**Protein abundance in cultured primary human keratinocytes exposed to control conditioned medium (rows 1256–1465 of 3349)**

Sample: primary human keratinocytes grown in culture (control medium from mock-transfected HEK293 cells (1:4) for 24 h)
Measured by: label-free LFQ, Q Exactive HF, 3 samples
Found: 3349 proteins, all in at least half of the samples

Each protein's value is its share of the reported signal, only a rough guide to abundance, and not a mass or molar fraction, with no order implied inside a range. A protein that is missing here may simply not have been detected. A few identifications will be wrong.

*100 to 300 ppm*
ACTL6A (Actin-like protein 6A); ADRM1 (Proteasomal ubiquitin receptor ADRM1); AFG3L2 (Mitochondrial inner membrane m-AAA protease component AFG3L2); AK1 (Adenylate kinase isoenzyme 1); AKR7A2 (Aflatoxin B1 aldehyde reductase member 2); ALYREF (THO complex subunit 4); AMPD2 (AMP deaminase 2); AP2S1 (AP-2 complex subunit sigma); API5 (Apoptosis inhibitor 5); APP (Amyloid-beta precursor protein); ARFGEF1 (Brefeldin A-inhibited guanine nucleotide-exchange protein 1); ATAD3A/ATAD3B (ATPase family AAA domain-containing protein 3A).
ATP2B4 (Plasma membrane calcium-transporting ATPase 4); ATP6V1E1 (V-type proton ATPase subunit E 1); BARGIN/SH3BP1 (Bargin); BCAM (Basal cell adhesion molecule); BCLAF1 (Bcl-2-associated transcription factor 1); BID (BH3-interacting domain death agonist); BPNT1 (3'(2'),5'-bisphosphate nucleotidase 1); BTF3L4 (Transcription factor BTF3 homolog 4); CASP14 (Caspase-14); CAT (Catalase); CD47 (Leukocyte surface antigen CD47); CDCP1 (CUB domain-containing protein 1).
CHMP2A (Charged multivesicular body protein 2a); CHMP2B (Charged multivesicular body protein 2b); CHMP3 (Charged multivesicular body protein 3); CHORDC1 (Cysteine and histidine-rich domain-containing protein 1); CIAO2B (Cytosolic iron-sulfur assembly component 2B); CIAPIN1 (Anamorsin); CLPP (ATP-dependent Clp protease proteolytic subunit, mitochondrial); CLTA (Clathrin light chain A); CMC1 (COX assembly mitochondrial protein homolog); COLGALT1 (Procollagen galactosyltransferase 1); COPS2 (COP9 signalosome complex subunit 2); COPS4 (COP9 signalosome complex subunit 4).
COX7A2 (Cytochrome c oxidase subunit 7A2, mitochondrial); CPNE1 (Copine-1); CUL2 (Cullin-2); CUTA (Protein CutA); CYP4F11 (Cytochrome P450 4F11); CYRIB (CYFIP-related Rac1 interactor B); DCTD (Deoxycytidylate deaminase); DCTN1 (Dynactin subunit 1); DDX19A/DDX19B (ATP-dependent RNA helicase DDX19A); DDX39A (ATP-dependent RNA helicase DDX39A); DHX15 (ATP-dependent RNA helicase DHX15); DIAPH1 (Protein diaphanous homolog 1).
DIAPH2 (Protein diaphanous homolog 2); DNAJC10 (DnaJ homolog subfamily C member 10); DNAJC8 (DnaJ homolog subfamily C member 8); DNASE2 (Deoxyribonuclease-2-alpha); DNPH1 (5-hydroxymethyl-dUMP N-hydrolase); DPP9 (Dipeptidyl peptidase 9); DTD1 (D-aminoacyl-tRNA deacylase 1); DYNC1LI2 (Cytoplasmic dynein 1 light intermediate chain 2); DYNLRB1 (Dynein light chain roadblock-type 1); ECHDC1 (Ethylmalonyl-CoA decarboxylase); EGFR (Epidermal growth factor receptor); EIF2A (Eukaryotic translation initiation factor 2A).
EIF2S2 (Eukaryotic translation initiation factor 2 subunit 2); EMC2 (ER membrane protein complex subunit 2); EMC7 (Endoplasmic reticulum membrane protein complex subunit 7); EWSR1 (RNA-binding protein EWS); FADS2 (Acyl-CoA 6-desaturase); FBLIM1 (Filamin-binding LIM protein 1); FGFBP1 (Fibroblast growth factor-binding protein 1); FIS1 (Mitochondrial fission 1 protein); FKBP5 (Peptidyl-prolyl cis-trans isomerase FKBP5); FOCAD (Focadhesin); GALNT3 (Polypeptide N-acetylgalactosaminyltransferase 3); GCLC (Glutamate--cysteine ligase catalytic subunit).
GCN1 (Stalled ribosome sensor GCN1); GMPPB (Mannose-1-phosphate guanylyltransferase catalytic subunit beta); GORASP2 (Golgi reassembly-stacking protein 2); HACD3 (Very-long-chain (3R)-3-hydroxyacyl-CoA dehydratase 3); HDAC2 (Histone deacetylase 2); HINT2 (Adenosine 5'-monophosphoramidase HINT2); HNRNPUL1 (Heterogeneous nuclear ribonucleoprotein U-like protein 1); IFITM3/IFITM2 (Interferon-induced transmembrane protein 3); IFT25 (Intraflagellar transport protein 25 homolog); IKBIP (Inhibitor of nuclear factor kappa-B kinase-interacting protein); IL1RN (Interleukin-1 receptor antagonist protein); IMPA1 (Inositol monophosphatase 1).
IPO4 (Importin-4); ISOC2 (Isochorismatase domain-containing protein 2); IST1 (IST1 homolog); ITGA6 (Integrin alpha-6); KCTD12 (BTB/POZ domain-containing protein KCTD12); KRT9 (Keratin, type I cytoskeletal 9); LAP3 (Cytosol aminopeptidase); LIMS1 (LIM and senescent cell antigen-like-containing domain protein 1); LMF2 (Lipase maturation factor 2); LNPEP (Leucyl-cystinyl aminopeptidase); LPCAT2 (Lysophosphatidylcholine acyltransferase 2); LSM7 (U6 snRNA-associated Sm-like protein LSm7).
LSM8 (U6 snRNA-associated Sm-like protein LSm8); LUC7L2/FMC1 (Putative RNA-binding protein Luc7-like 2); MAGOHB (Protein mago nashi homolog 2); MAOB (Amine oxidase [flavin-containing] B); MAP2K2 (Dual specificity mitogen-activated protein kinase kinase 2); ME1 (NADP-dependent malic enzyme); MEMO1 (Protein MEMO1); MESD (LRP chaperone MESD); MIX23 (Protein MIX23); MMGT1 (ER membrane protein complex subunit 5); MOGS (Mannosyl-oligosaccharide glucosidase); MT-ATP8 (ATP synthase F(0) complex subunit 8).
MTDH (Protein LYRIC); MTHFD2 (Bifunctional methylenetetrahydrofolate dehydrogenase/cyclohydrolase, mitochondrial); MVK (Mevalonate kinase); MXRA7 (Matrix-remodeling-associated protein 7); MYADM (Myeloid-associated differentiation marker); NASP (Nuclear autoantigenic sperm protein); NCKAP1 (Nck-associated protein 1); NDUFA10 (NADH dehydrogenase [ubiquinone] 1 alpha subcomplex subunit 10, mitochondrial); NDUFA3 (NADH dehydrogenase [ubiquinone] 1 alpha subcomplex subunit 3); NDUFA5 (NADH dehydrogenase [ubiquinone] 1 alpha subcomplex subunit 5); NDUFAF2 (NADH dehydrogenase [ubiquinone] 1 alpha subcomplex assembly factor 2); NDUFB10 (NADH dehydrogenase [ubiquinone] 1 beta subcomplex subunit 10).
NDUFC2/NDUFC2-KCTD14 (NADH dehydrogenase [ubiquinone] 1 subunit C2); NDUFS6 (NADH dehydrogenase [ubiquinone] iron-sulfur protein 6, mitochondrial); NDUFV1 (NADH dehydrogenase [ubiquinone] flavoprotein 1, mitochondrial); NDUFV3 (NADH dehydrogenase [ubiquinone] flavoprotein 3, mitochondrial); NMT1 (Glycylpeptide N-tetradecanoyltransferase 1); NOC3L (Nucleolar complex protein 3 homolog); NOLC1 (Nucleolar and coiled-body phosphoprotein 1); NRBP1 (Nuclear receptor-binding protein); NSUN2 (RNA cytosine C(5)-methyltransferase NSUN2); NT5DC3 (5'-nucleotidase domain-containing protein 3); NT5E (5'-nucleotidase); NUDT21 (Cleavage and polyadenylation specificity factor subunit 5).
NUP43 (Nucleoporin Nup43); NUP98 (Nuclear pore complex protein Nup98-Nup96); OPA1 (Dynamin-like GTPase OPA1, mitochondrial); OSTC (Oligosaccharyltransferase complex subunit OSTC); PAPSS1 (Bifunctional 3'-phosphoadenosine 5'-phosphosulfate synthase 1); PCYT1A (Choline-phosphate cytidylyltransferase A); PDLIM7 (PDZ and LIM domain protein 7); PFDN1 (Prefoldin subunit 1); PFDN4 (Prefoldin subunit 4); PFDN5 (Prefoldin subunit 5); PICALM (Phosphatidylinositol-binding clathrin assembly protein); PKP3 (Plakophilin-3).
PLSCR3 (Phospholipid scramblase 3); PNPT1 (Polyribonucleotide nucleotidyltransferase 1, mitochondrial); POR (NADPH--cytochrome P450 reductase); PPP1R13L (RelA-associated inhibitor); PPP1R7 (Protein phosphatase 1 regulatory subunit 7); PPP4C (Serine/threonine-protein phosphatase 4 catalytic subunit); PRRC1 (Protein PRRC1); PSMB8 (Proteasome subunit beta type-8); PSMD9 (26S proteasome non-ATPase regulatory subunit 9); PSPH (Phosphoserine phosphatase); PTGR1 (Prostaglandin reductase 1); PYCR2 (Pyrroline-5-carboxylate reductase 2).
RAB3D (Ras-related protein Rab-3D); RALY (RNA-binding protein Raly); RAP2B (Ras-related protein Rap-2b); RCN2 (Reticulocalbin-2); RHOT2 (Mitochondrial Rho GTPase 2); SAMM50 (Sorting and assembly machinery component 50 homolog); SCARB2 (Lysosome membrane protein 2); SEC23A (Protein transport protein Sec23A); SF3A1 (Splicing factor 3A subunit 1); SF3A2 (Splicing factor 3A subunit 2); SFXN3 (Sideroflexin-3); SH3GLB1 (Endophilin-B1).
SKIC8 (Superkiller complex protein 8); SLC38A2 (Sodium-coupled neutral amino acid symporter 2); SNAP23 (Synaptosomal-associated protein 23); SNRPA1 (U2 small nuclear ribonucleoprotein A'); SNX9 (Sorting nexin-9); SPTLC1 (Serine palmitoyltransferase 1); SRM (Spermidine synthase); SRPRA (Signal recognition particle receptor subunit alpha); STAT1 (Signal transducer and activator of transcription 1-alpha/beta); STIM1 (Stromal interaction molecule 1); STX12 (Syntaxin-12); STX5 (Syntaxin-5).
STX7 (Syntaxin-7); SUCLA2 (Succinate--CoA ligase [ADP-forming] subunit beta, mitochondrial); TACSTD2 (Tumor-associated calcium signal transducer 2); TAGLN3 (Transgelin-3); TBCB (Tubulin-folding cofactor B); TCEA1 (Transcription elongation factor A protein 1); THRAP3 (Thyroid hormone receptor-associated protein 3); TIMM10 (Mitochondrial import inner membrane translocase subunit Tim10); TIMM44 (Mitochondrial import inner membrane translocase subunit TIM44); TIMM50 (Mitochondrial import inner membrane translocase subunit TIM50); TJP2 (Tight junction protein 2); TMEM109 (Voltage-gated monoatomic cation channel TMEM109).
TNS4 (Tensin-4); TPP2 (Tripeptidyl-peptidase 2); TRA2B (Transformer-2 protein homolog beta); TRIM29 (Tripartite motif-containing protein 29); TSG101 (Tumor susceptibility gene 101 protein); TSN (Translin); TSNAX (Translin-associated protein X); TUBB2A/TUBB2B (Tubulin beta-2A chain); UBA2 (SUMO-activating enzyme subunit 2); UBA52/UBC (Ubiquitin-ribosomal protein eL40 fusion protein); UBE2Z (Ubiquitin-conjugating enzyme E2 Z); UFD1 (Ubiquitin recognition factor in ER-associated degradation protein 1).
VPS28 (Vacuolar protein sorting-associated protein 28 homolog); VTA1 (Vacuolar protein sorting-associated protein VTA1 homolog); WASF2 (Actin-binding protein WASF2); WDR18 (WD repeat-containing protein 18); WDR77 (Methylosome protein WDR77); XPNPEP1 (Xaa-Pro aminopeptidase 1).